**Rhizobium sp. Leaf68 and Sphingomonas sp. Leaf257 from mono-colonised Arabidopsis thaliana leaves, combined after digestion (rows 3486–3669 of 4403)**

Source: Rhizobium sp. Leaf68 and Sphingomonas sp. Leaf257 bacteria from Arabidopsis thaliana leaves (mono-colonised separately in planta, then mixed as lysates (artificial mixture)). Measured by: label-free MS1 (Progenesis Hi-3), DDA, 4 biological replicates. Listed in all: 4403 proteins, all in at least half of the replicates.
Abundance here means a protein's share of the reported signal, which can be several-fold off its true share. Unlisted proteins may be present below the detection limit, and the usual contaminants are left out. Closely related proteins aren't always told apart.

| rank | id | name | organism | share (ppm) |
| --- | --- | --- | --- | --- |
| 3486 | 1736231.3.peg.993 | 16S rRNA (guanine(966)-N(2))-methyltransferase (EC 2.1.1.171) | Rhizobium sp. Leaf68 | 6.5 |
| 3487 | 1736231.3.peg.470 | hypothetical protein | Rhizobium sp. Leaf68 | 6.5 |
| 3488 | 1736231.3.peg.3796 | NAD-dependent epimerase/dehydratase | Rhizobium sp. Leaf68 | 6.5 |
| 3489 | 1736231.3.peg.2006 | FIG00450199: hypothetical protein | Rhizobium sp. Leaf68 | 6.5 |
| 3490 | 1736309.3.peg.3787 | hypothetical protein | Sphingomonas sp. Leaf257 | 6.4 |
| 3491 | 1736309.3.peg.3121 | Glycosyltransferase | Sphingomonas sp. Leaf257 | 6.4 |
| 3492 | 1736231.3.peg.3233 | Alpha-D-ribose 1-methylphosphonate 5-phosphate C-P lyase (EC 4.7.1.1) | Rhizobium sp. Leaf68 | 6.4 |
| 3493 | 1736309.3.peg.4135 | hypothetical protein | Sphingomonas sp. Leaf257 | 6.4 |
| 3494 | 1736231.3.peg.613 | probable iron-sulfur binding protein YPO1417 | Rhizobium sp. Leaf68 | 6.4 |
| 3495 | 1736231.3.peg.57 | Transcriptional regulator, LacI family | Rhizobium sp. Leaf68 | 6.4 |
| 3496 | 1736231.3.peg.1856 | Transcriptional regulator RL3429, LysR family | Rhizobium sp. Leaf68 | 6.4 |
| 3497 | 1736231.3.peg.680 | Aldehyde dehydrogenase (EC 1.2.1.3) | Rhizobium sp. Leaf68 | 6.4 |
| 3498 | 1736231.3.peg.3111 | Molybdopterin-synthase adenylyltransferase (EC 2.7.7.80) | Rhizobium sp. Leaf68 | 6.4 |
| 3499 | 1736231.3.peg.1803 | Efflux ABC transporter, permease/ATP-binding protein Atu2241 | Rhizobium sp. Leaf68 | 6.4 |
| 3500 | 1736309.3.peg.2817 | Efflux ABC transporter, permease/ATP-binding protein mlr7818 | Sphingomonas sp. Leaf257 | 6.3 |
| 3501 | 1736231.3.peg.1733 | SbmA protein | Rhizobium sp. Leaf68 | 6.3 |
| 3502 | 1736231.3.peg.3832 | Adenosine (5')-pentaphospho-(5'')-adenosine pyrophosphohydrolase | Rhizobium sp. Leaf68 | 6.3 |
| 3503 | 1736231.3.peg.4190 | Beta-1,3-glucosyltransferase | Rhizobium sp. Leaf68 | 6.3 |
| 3504 | 1736309.3.peg.1926 | Pirin | Sphingomonas sp. Leaf257 | 6.3 |
| 3505 | 1736309.3.peg.2648 | hypothetical protein | Sphingomonas sp. Leaf257 | 6.3 |
| 3506 | 1736309.3.peg.3021 | hypothetical protein | Sphingomonas sp. Leaf257 | 6.3 |
| 3507 | 1736231.3.peg.2506 | AttF component of AttEFGH ABC transport system / AttG component of AttEFGH ABC transport system | Rhizobium sp. Leaf68 | 6.3 |
| 3508 | 1736231.3.peg.2271 | ABC transporter, substrate-binding protein (cluster 5, nickel/peptides/opines) | Rhizobium sp. Leaf68 | 6.2 |
| 3509 | 1736231.3.peg.692 | Uncharacterized chaperone protein YegD | Rhizobium sp. Leaf68 | 6.2 |
| 3510 | 1736231.3.peg.2442 | Twin-arginine translocation protein TatC | Rhizobium sp. Leaf68 | 6.2 |
| 3511 | 1736309.3.peg.1479 | Carbon starvation protein A | Sphingomonas sp. Leaf257 | 6.2 |
| 3512 | 1736231.3.peg.612 | Metal-dependent phosphohydrolase | Rhizobium sp. Leaf68 | 6.2 |
| 3513 | 1736231.3.peg.2337 | Gamma-glutamyltranspeptidase (EC 2.3.2.2) @ Glutathione hydrolase (EC 3.4.19.13) | Rhizobium sp. Leaf68 | 6.2 |
| 3514 | 1736309.3.peg.1153 | hypothetical protein | Sphingomonas sp. Leaf257 | 6.2 |
| 3515 | 1736309.3.peg.1062 | hypothetical protein | Sphingomonas sp. Leaf257 | 6.2 |
| 3516 | 1736309.3.peg.3737 | N-acetylglucosamine-regulated TonB-dependent outer membrane receptor | Sphingomonas sp. Leaf257 | 6.2 |
| 3517 | 1736309.3.peg.1694 | Phage shock protein C | Sphingomonas sp. Leaf257 | 6.2 |
| 3518 | 1736231.3.peg.819 | hypothetical protein | Rhizobium sp. Leaf68 | 6.2 |
| 3519 | 1736309.3.peg.3374 | hypothetical protein | Sphingomonas sp. Leaf257 | 6.2 |
| 3520 | 1736231.3.peg.4175 | Methyl-accepting chemotaxis protein | Rhizobium sp. Leaf68 | 6.2 |
| 3521 | 1736231.3.peg.243 | hypothetical protein | Rhizobium sp. Leaf68 | 6.1 |
| 3522 | 1736231.3.peg.38 | S-adenosylmethionine:tRNA ribosyltransferase-isomerase (EC 2.4.99.17) | Rhizobium sp. Leaf68 | 6.1 |
| 3523 | 1736309.3.peg.2414 | hypothetical protein | Sphingomonas sp. Leaf257 | 6.1 |
| 3524 | 1736231.3.peg.3531 | C4-dicarboxylate transport transcriptional regulatory protein dctD | Rhizobium sp. Leaf68 | 6.1 |
| 3525 | 1736231.3.peg.3428 | L-idonate 5-dehydrogenase (EC 1.1.1.264) | Rhizobium sp. Leaf68 | 6.1 |
| 3526 | 1736231.3.peg.179 | Nitrogen regulation protein NtrB (EC 2.7.13.3) | Rhizobium sp. Leaf68 | 6.1 |
| 3527 | 1736231.3.peg.1527 | hypothetical protein | Rhizobium sp. Leaf68 | 6.1 |
| 3528 | 1736231.3.peg.3267 | Malto-oligosyltrehalose synthase (EC 5.4.99.15) | Rhizobium sp. Leaf68 | 6.1 |
| 3529 | 1736309.3.peg.550 | hypothetical protein | Sphingomonas sp. Leaf257 | 6.1 |
| 3530 | 1736231.3.peg.2500 |  | Rhizobium sp. Leaf68 | 6.1 |
| 3531 | 1736309.3.peg.979 | ATP-dependent, 3'-5' DNA helicase with strand annealing activity | Sphingomonas sp. Leaf257 | 6.1 |
| 3532 | 1736231.3.peg.504 | Deoxyribodipyrimidine photolyase (EC 4.1.99.3) | Rhizobium sp. Leaf68 | 6 |
| 3533 | 1736231.3.peg.620 | Ribonuclease III (EC 3.1.26.3) | Rhizobium sp. Leaf68 | 6 |
| 3534 | 1736231.3.peg.2708 | Choline binding ABC transport system substrate-binding protein ChoX | Rhizobium sp. Leaf68 | 6 |
| 3535 | 1736231.3.peg.3523 | 3D-(3,5/4)-trihydroxycyclohexane-1,2-dione hydrolase (EC 3.7.1.22) | Rhizobium sp. Leaf68 | 6 |
| 3536 | 1736309.3.peg.633 | Chemotaxis response regulator protein-glutamate methylesterase CheB (EC 3.1.1.61) | Sphingomonas sp. Leaf257 | 6 |
| 3537 | 1736309.3.peg.837 | Uracil-DNA glycosylase, family 5 (EC 3.2.2.27) | Sphingomonas sp. Leaf257 | 6 |
| 3538 | 1736231.3.peg.2768 | ABC transporter, substrate-binding protein (cluster 1, maltose/g3p/polyamine/iron) | Rhizobium sp. Leaf68 | 6 |
| 3539 | 1736309.3.peg.727 | Adenine phosphoribosyltransferase (EC 2.4.2.7) | Sphingomonas sp. Leaf257 | 6 |
| 3540 | 1736231.3.peg.1775 | putative phosphohydrolases, Icc family | Rhizobium sp. Leaf68 | 6 |
| 3541 | 1736231.3.peg.2743 | Transcriptional regulator | Rhizobium sp. Leaf68 | 6 |
| 3542 | 1736231.3.peg.872 | Diguanylate cyclase/phosphodiesterase domain 2 (EAL) | Rhizobium sp. Leaf68 | 5.9 |
| 3543 | 1736231.3.peg.2070 | Mn-dependent transcriptional regulator MntR | Rhizobium sp. Leaf68 | 5.9 |
| 3544 | 1736309.3.peg.3525 | hypothetical protein | Sphingomonas sp. Leaf257 | 5.9 |
| 3545 | 1736231.3.peg.784 | hypothetical protein | Rhizobium sp. Leaf68 | 5.9 |
| 3546 | 1736309.3.peg.4077 | hypothetical protein | Sphingomonas sp. Leaf257 | 5.9 |
| 3547 | 1736309.3.peg.644 | hypothetical protein | Sphingomonas sp. Leaf257 | 5.9 |
| 3548 | 1736309.3.peg.2720 | TonB-dependent receptor | Sphingomonas sp. Leaf257 | 5.9 |
| 3549 | 1736309.3.peg.4218 | hypothetical protein | Sphingomonas sp. Leaf257 | 5.9 |
| 3550 | 1736231.3.peg.4404 | SAM-dependent methyltransferase 2, in cluster with Hydroxyacylglutathione hydrolase | Rhizobium sp. Leaf68 | 5.9 |
| 3551 | 1736309.3.peg.3731 | beta-galactosidase (EC 3.2.1.23) | Sphingomonas sp. Leaf257 | 5.9 |
| 3552 | 1736231.3.peg.3130 | Uncharacterized MFS-type transporter | Rhizobium sp. Leaf68 | 5.9 |
| 3553 | 1736231.3.peg.4149 | Endonuclease/exonuclease/phosphatase family protein | Rhizobium sp. Leaf68 | 5.8 |
| 3554 | 1736231.3.peg.3041 | [Protein-PII] uridylyltransferase (EC 2.7.7.59) / | Rhizobium sp. Leaf68 | 5.8 |
| 3555 | 1736231.3.peg.1128 | Aminotransferase, class I and II | Rhizobium sp. Leaf68 | 5.8 |
| 3556 | 1736309.3.peg.2854 | Beta-glucanase | Sphingomonas sp. Leaf257 | 5.8 |
| 3557 | 1736309.3.peg.721 | Octanoate-[acyl-carrier-protein]-protein-N-octanoyltransferase (EC 2.3.1.181) | Sphingomonas sp. Leaf257 | 5.8 |
| 3558 | 1736231.3.peg.2569 | hypothetical protein | Rhizobium sp. Leaf68 | 5.8 |
| 3559 | 1736231.3.peg.3187 | hypothetical protein | Rhizobium sp. Leaf68 | 5.8 |
| 3560 | 1736309.3.peg.3647 | hypothetical protein | Sphingomonas sp. Leaf257 | 5.8 |
| 3561 | 1736309.3.peg.4062 | hypothetical protein | Sphingomonas sp. Leaf257 | 5.8 |
| 3562 | 1736231.3.peg.441 | Putative cytochrome P450 hydroxylase | Rhizobium sp. Leaf68 | 5.8 |
| 3563 | 1736309.3.peg.212 | FIG147869: Carbon-nitrogen hydrolase | Sphingomonas sp. Leaf257 | 5.8 |
| 3564 | 1736231.3.peg.1298 | Transcriptional regulator, LysR family | Rhizobium sp. Leaf68 | 5.8 |
| 3565 | 1736231.3.peg.3740 | Integral membrane protein | Rhizobium sp. Leaf68 | 5.8 |
| 3566 | 1736309.3.peg.1789 | Peptidase M1 family protein | Sphingomonas sp. Leaf257 | 5.7 |
| 3567 | 1736231.3.peg.4034 | Methyl-accepting chemotaxis protein | Rhizobium sp. Leaf68 | 5.7 |
| 3568 | 1736231.3.peg.3866 | Precorrin-6A reductase (EC 1.3.1.54) | Rhizobium sp. Leaf68 | 5.7 |
| 3569 | 1736231.3.peg.2421 | diguanylate cyclase (GGDEF domain) with PAS/PAC sensor | Rhizobium sp. Leaf68 | 5.7 |
| 3570 | 1736309.3.peg.4107 | Inner membrane component of TAM transport system | Sphingomonas sp. Leaf257 | 5.7 |
| 3571 | 1736231.3.peg.4446 | Transcriptional regulator, AcrR family | Rhizobium sp. Leaf68 | 5.7 |
| 3572 | 1736231.3.peg.559 | Acyl carrier protein | Rhizobium sp. Leaf68 | 5.7 |
| 3573 | 1736231.3.peg.3660 | ABC transporter, substrate-binding protein (cluster 5, nickel/peptides/opines) | Rhizobium sp. Leaf68 | 5.7 |
| 3574 | 1736309.3.peg.987 | Thymidine kinase (EC 2.7.1.21) | Sphingomonas sp. Leaf257 | 5.7 |
| 3575 | 1736309.3.peg.1298 | Xylan 1,4-beta-xylosidase (EC 3.2.1.37) | Sphingomonas sp. Leaf257 | 5.7 |
| 3576 | 1736309.3.peg.2590 | hypothetical protein | Sphingomonas sp. Leaf257 | 5.7 |
| 3577 | 1736231.3.peg.4537 | 33 kDa chaperonin HslO | Rhizobium sp. Leaf68 | 5.6 |
| 3578 | 1736231.3.peg.1072 | Flagellar basal-body rod protein FlgG | Rhizobium sp. Leaf68 | 5.6 |
| 3579 | 1736309.3.peg.4273 | N-acetylglucosamine-regulated TonB-dependent outer membrane receptor | Sphingomonas sp. Leaf257 | 5.6 |
| 3580 | 1736231.3.peg.4269 | hypothetical protein | Rhizobium sp. Leaf68 | 5.6 |
| 3581 | 1736309.3.peg.2647 | hypothetical protein | Sphingomonas sp. Leaf257 | 5.6 |
| 3582 | 1736309.3.peg.3275 | hypothetical protein | Sphingomonas sp. Leaf257 | 5.6 |
| 3583 | 1736309.3.peg.718 |  | Sphingomonas sp. Leaf257 | 5.6 |
| 3584 | 1736309.3.peg.2948 | hypothetical protein | Sphingomonas sp. Leaf257 | 5.6 |
| 3585 | 1736231.3.peg.175 | Trk potassium uptake system protein TrkA | Rhizobium sp. Leaf68 | 5.6 |
| 3586 | 1736309.3.peg.3889 | Histone acetyltransferase HPA2 and related acetyltransferases | Sphingomonas sp. Leaf257 | 5.6 |
| 3587 | 1736231.3.peg.2551 | Oxidoreductase, short-chain dehydrogenase/reductase family | Rhizobium sp. Leaf68 | 5.6 |
| 3588 | 1736231.3.peg.3157 | Deoxyuridine 5'-triphosphate nucleotidohydrolase (EC 3.6.1.23) | Rhizobium sp. Leaf68 | 5.5 |
| 3589 | 1736309.3.peg.1304 | beta-galactosidase (EC 3.2.1.23) | Sphingomonas sp. Leaf257 | 5.5 |
| 3590 | 1736231.3.peg.3050 | Lipopolysaccharide export system protein LptC | Rhizobium sp. Leaf68 | 5.5 |
| 3591 | 1736309.3.peg.4004 | TonB-dependent receptor | Sphingomonas sp. Leaf257 | 5.5 |
| 3592 | 1736231.3.peg.2369 | ABC transporter, substrate-binding protein (cluster 5, nickel/peptides/opines) | Rhizobium sp. Leaf68 | 5.5 |
| 3593 | 1736309.3.peg.2614 | hypothetical protein | Sphingomonas sp. Leaf257 | 5.5 |
| 3594 | 1736309.3.peg.3811 | hypothetical protein | Sphingomonas sp. Leaf257 | 5.4 |
| 3595 | 1736231.3.peg.2954 | Transcriptional regulator, GntR family | Rhizobium sp. Leaf68 | 5.4 |
| 3596 | 1736231.3.peg.4509 | Transmembrane protein co-occuring with sulfite exporter TauE/SafE | Rhizobium sp. Leaf68 | 5.4 |
| 3597 | 1736309.3.peg.2394 | Inner membrane protein, KefB/KefC family | Sphingomonas sp. Leaf257 | 5.4 |
| 3598 | 1736231.3.peg.1695 | Protein containing transglutaminase-like domain, putative cysteine protease | Rhizobium sp. Leaf68 | 5.4 |
| 3599 | 1736231.3.peg.1621 | Glutamine synthetase type II, eukaryotic (EC 6.3.1.2) | Rhizobium sp. Leaf68 | 5.4 |
| 3600 | 1736231.3.peg.2285 | Conservative hypothetical protein probably involved in hydantoin, pyrimidine utilization | Rhizobium sp. Leaf68 | 5.4 |
| 3601 | 1736231.3.peg.973 | Oxidoreductase, short-chain dehydrogenase/reductase family | Rhizobium sp. Leaf68 | 5.4 |
| 3602 | 1736231.3.peg.700 | Putative phosphoesterase | Rhizobium sp. Leaf68 | 5.4 |
| 3603 | 1736231.3.peg.4153 | Adenylate cyclase (EC 4.6.1.1) / Guanylate cyclase (EC 4.6.1.2) | Rhizobium sp. Leaf68 | 5.4 |
| 3604 | 1736309.3.peg.3884 | ATP-dependent Clp protease adaptor protein ClpS | Sphingomonas sp. Leaf257 | 5.4 |
| 3605 | 1736231.3.peg.4490 | Potassium-transporting ATPase B chain (EC 3.6.3.12) (TC 3.A.3.7.1) | Rhizobium sp. Leaf68 | 5.4 |
| 3606 | 1736231.3.peg.3848 | Nitrogen regulatory protein P-II, GlnK | Rhizobium sp. Leaf68 | 5.4 |
| 3607 | 1736309.3.peg.332 | TonB-dependent receptor | Sphingomonas sp. Leaf257 | 5.3 |
| 3608 | 1736231.3.peg.132 | hypothetical protein | Rhizobium sp. Leaf68 | 5.3 |
| 3609 | 1736231.3.peg.2997 | hypothetical protein | Rhizobium sp. Leaf68 | 5.3 |
| 3610 | 1736231.3.peg.86 | DNA topoisomerase IV subunit B (EC 5.99.1.3) | Rhizobium sp. Leaf68 | 5.3 |
| 3611 | 1736309.3.peg.3541 | hypothetical protein | Sphingomonas sp. Leaf257 | 5.3 |
| 3612 | 1736309.3.peg.3224 | [Protein-PII] uridylyltransferase (EC 2.7.7.59) / | Sphingomonas sp. Leaf257 | 5.3 |
| 3613 | 1736231.3.peg.956 | FIG046685: Glycosyltransferase | Rhizobium sp. Leaf68 | 5.3 |
| 3614 | 1736231.3.peg.2905 | Stress response diiron-containing protein YciF | Rhizobium sp. Leaf68 | 5.3 |
| 3615 | 1736231.3.peg.2284 | Hydantoinase/oxoprolinase family protein | Rhizobium sp. Leaf68 | 5.3 |
| 3616 | 1736231.3.peg.2283 | Spermidine/putrescine import ABC transporter ATP-binding protein PotA (TC 3.A.1.11.1) | Rhizobium sp. Leaf68 | 5.3 |
| 3617 | 1736231.3.peg.666 | Omega-amino acid--pyruvate aminotransferase (EC 2.6.1.18) | Rhizobium sp. Leaf68 | 5.2 |
| 3618 | 1736231.3.peg.533 | Demethylmenaquinone methyltransferase-like protein | Rhizobium sp. Leaf68 | 5.2 |
| 3619 | 1736231.3.peg.3087 | hypothetical protein | Rhizobium sp. Leaf68 | 5.2 |
| 3620 | 1736309.3.peg.1843 | hypothetical protein | Sphingomonas sp. Leaf257 | 5.2 |
| 3621 | 1736309.3.peg.2796 | DNA recombination and repair protein RecF | Sphingomonas sp. Leaf257 | 5.2 |
| 3622 | 1736231.3.peg.2266 | Amidase family protein SAV_5232 | Rhizobium sp. Leaf68 | 5.2 |
| 3623 | 1736309.3.peg.4278 | alpha-L-fucosidase (EC 3.2.1.51) | Sphingomonas sp. Leaf257 | 5.1 |
| 3624 | 1736231.3.peg.3126 | COG2740: Predicted nucleic-acid-binding protein implicated in transcription termination / Ribosomal protein L7Ae family protein YlxQ | Rhizobium sp. Leaf68 | 5.1 |
| 3625 | 1736231.3.peg.2323 | Glycerol-3-phosphate ABC transporter, ATP-binding protein UgpC (TC 3.A.1.1.3) | Rhizobium sp. Leaf68 | 5.1 |
| 3626 | 1736309.3.peg.3343 | 1-pyrroline-4-hydroxy-2-carboxylate deaminase (EC 3.5.4.22) | Sphingomonas sp. Leaf257 | 5.1 |
| 3627 | 1736231.3.peg.2957 | hypothetical protein | Rhizobium sp. Leaf68 | 5.1 |
| 3628 | 1736231.3.peg.3510 | hypothetical protein | Rhizobium sp. Leaf68 | 5.1 |
| 3629 | 1736231.3.peg.3458 | Nucleoside-diphosphate-sugar epimerases | Rhizobium sp. Leaf68 | 5.1 |
| 3630 | 1736309.3.peg.2542 | hypothetical protein | Sphingomonas sp. Leaf257 | 5.1 |
| 3631 | 1736309.3.peg.3359 | hypothetical protein | Sphingomonas sp. Leaf257 | 5.1 |
| 3632 | 1736231.3.peg.1023 | Glycolate dehydrogenase (EC 1.1.99.14), FAD-binding subunit GlcE | Rhizobium sp. Leaf68 | 5.1 |
| 3633 | 1736309.3.peg.3521 | putative oxidoreductase, nitronate monooxygenase family | Sphingomonas sp. Leaf257 | 5 |
| 3634 | 1736309.3.peg.3023 | Histidinol-phosphatase [alternative form] (EC 3.1.3.15) | Sphingomonas sp. Leaf257 | 5 |
| 3635 | 1736309.3.peg.2934 | 23S rRNA (adenine(2030)-N(6))-methyltransferase (EC 2.1.1.266) | Sphingomonas sp. Leaf257 | 5 |
| 3636 | 1736231.3.peg.1203 |  | Rhizobium sp. Leaf68 | 5 |
| 3637 | 1736231.3.peg.3667 | 2-polyprenyl-6-methoxyphenol hydroxylase and related FAD-dependent oxidoreductases | Rhizobium sp. Leaf68 | 5 |
| 3638 | 1736231.3.peg.3650 | FIG00987435: hypothetical protein | Rhizobium sp. Leaf68 | 5 |
| 3639 | 1736231.3.peg.1604 | Cell cycle transcriptional regulator CtrA | Rhizobium sp. Leaf68 | 5 |
| 3640 | 1736309.3.peg.3746 | alpha-L-fucosidase (EC 3.2.1.51) | Sphingomonas sp. Leaf257 | 5 |
| 3641 | 1736309.3.peg.922 | RNA polymerase sigma-54 factor RpoN | Sphingomonas sp. Leaf257 | 4.9 |
| 3642 | 1736231.3.peg.2256 | Inner membrane protein YihY, formerly thought to be RNase BN | Rhizobium sp. Leaf68 | 4.9 |
| 3643 | 1736309.3.peg.1500 | Uncharacterized chaperone protein YegD | Sphingomonas sp. Leaf257 | 4.9 |
| 3644 | 1736309.3.peg.172 | hypothetical protein | Sphingomonas sp. Leaf257 | 4.9 |
| 3645 | 1736231.3.peg.4520 | FIG005495: hypothetical protein | Rhizobium sp. Leaf68 | 4.9 |
| 3646 | 1736231.3.peg.3666 | Mlr3252 protein | Rhizobium sp. Leaf68 | 4.9 |
| 3647 | 1736231.3.peg.4047 | Glutamate synthase | Rhizobium sp. Leaf68 | 4.9 |
| 3648 | 1736231.3.peg.3091 | glutamine synthetase family protein | Rhizobium sp. Leaf68 | 4.9 |
| 3649 | 1736231.3.peg.1858 | Leucine-responsive regulatory protein, regulator for leucine (or lrp) regulon and high-affinity branched-chain amino acid transport system | Rhizobium sp. Leaf68 | 4.9 |
| 3650 | 1736231.3.peg.1935 | Lysophospholipase (EC 3.1.1.5) | Rhizobium sp. Leaf68 | 4.8 |
| 3651 | 1736309.3.peg.3570 | hypothetical protein | Sphingomonas sp. Leaf257 | 4.8 |
| 3652 | 1736231.3.peg.1692 | hypothetical protein | Rhizobium sp. Leaf68 | 4.8 |
| 3653 | 1736231.3.peg.710 | Two-component system sensor histidine kinase | Rhizobium sp. Leaf68 | 4.8 |
| 3654 | 1736231.3.peg.2161 | ABC-type transport system involved in resistance to organic solvents, ATPase component | Rhizobium sp. Leaf68 | 4.8 |
| 3655 | 1736309.3.peg.3744 | hypothetical protein | Sphingomonas sp. Leaf257 | 4.8 |
| 3656 | 1736231.3.peg.810 | Organic hydroperoxide resistance transcriptional regulator | Rhizobium sp. Leaf68 | 4.8 |
| 3657 | 1736231.3.peg.35 | Phosphopantetheine adenylyltransferase (EC 2.7.7.3) | Rhizobium sp. Leaf68 | 4.8 |
| 3658 | 1736231.3.peg.4126 | SAM-dependent methyltransferase, BioC-like | Rhizobium sp. Leaf68 | 4.8 |
| 3659 | 1736231.3.peg.2433 | NAD-dependent formate dehydrogenase gamma subunit | Rhizobium sp. Leaf68 | 4.8 |
| 3660 | 1736231.3.peg.2948 | hypothetical protein | Rhizobium sp. Leaf68 | 4.8 |
| 3661 | 1736231.3.peg.702 | Two-component system sensor histidine kinase SMc02367 | Rhizobium sp. Leaf68 | 4.8 |
| 3662 | 1736309.3.peg.3776 | Maltose operon transcriptional repressor MalR, LacI family | Sphingomonas sp. Leaf257 | 4.8 |
| 3663 | 1736309.3.peg.1720 | Cysteine desulfurase (EC 2.8.1.7) | Sphingomonas sp. Leaf257 | 4.8 |
| 3664 | 1736309.3.peg.3397 | hypothetical protein | Sphingomonas sp. Leaf257 | 4.7 |
| 3665 | 1736309.3.peg.3772 | Dipeptidyl peptidase IV | Sphingomonas sp. Leaf257 | 4.7 |
| 3666 | 1736231.3.peg.771 | RcnR-like protein clustered with cobalt-zinc-cadmium resistance protein CzcD | Rhizobium sp. Leaf68 | 4.7 |
| 3667 | 1736231.3.peg.3199 | Flp pilus assembly protein RcpC/CpaB | Rhizobium sp. Leaf68 | 4.7 |
| 3668 | 1736309.3.peg.2832 | hypothetical protein | Sphingomonas sp. Leaf257 | 4.7 |
| 3669 | 1736231.3.peg.4567 | hypothetical protein | Rhizobium sp. Leaf68 | 4.7 |